**PE O-20:2_18:1**

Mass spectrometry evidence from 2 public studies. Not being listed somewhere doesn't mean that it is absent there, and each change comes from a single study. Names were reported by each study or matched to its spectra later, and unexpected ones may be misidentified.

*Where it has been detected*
* skeletal muscle (Danio rerio)  1 study
* lung (Mus musculus)  1 study
* lung (Mus musculus with Mycobacterium tuberculosis)  1 study